## TNF-α-induced proteome changes in human HaCaT keratinocytes

HaCaT keratinocytes in serum-free medium were stimulated with tumour necrosis factor alpha and compared with vehicle-treated cells. TNF-α is a pro-inflammatory cytokine that activates NF-κB and is abundant in inflamed skin, including in atopic dermatitis and psoriasis.

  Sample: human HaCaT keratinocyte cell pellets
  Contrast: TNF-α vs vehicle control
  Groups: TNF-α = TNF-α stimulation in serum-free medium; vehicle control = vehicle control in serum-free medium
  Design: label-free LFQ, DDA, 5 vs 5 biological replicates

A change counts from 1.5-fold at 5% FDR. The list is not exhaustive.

Of 3962 proteins compared, 11 were higher and 4 lower in “TNF-α” than in “vehicle control”.

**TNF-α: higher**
MX1: 2100-fold, 4/4 agree; OAS2: 35-fold, 4/4 agree; SP110: 7.9-fold, 4/4 agree; OAS1: 6.8-fold, 4/4 agree; ISG15: 5.3-fold, 5/5 agree; COL7A1: 3.9-fold, 5/5 agree; RIGI: 3.8-fold, 5/5 agree; HELZ2: 3.5-fold, 5/5 agree; P4HA2: 2.3-fold, 5/5 agree; SERPINB8: 2.1-fold, 5/5 agree.

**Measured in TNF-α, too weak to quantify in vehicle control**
CMPK2: 4/5 replicates.

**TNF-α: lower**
HPGD: 41-fold, 4/4 agree; CD46: 2.2-fold, 5/5 agree; FLYWCH2: 1.9-fold, 5/5 agree; KRT4: 1.8-fold, 5/5 agree.

Most increases are interferon-stimulated proteins: MX1, OAS1, OAS2, ISG15, RIG-I, SP110, HELZ2 and CMPK2. This is consistent with TNF-α triggering an autocrine interferon response in keratinocytes. MX1 was not detected in controls, so its extreme fold reflects near-absence at baseline. The prostaglandin-degrading enzyme HPGD shows the largest fall, about 41-fold. The replicates are separate cultures of a single cell line, so they derive from one donor.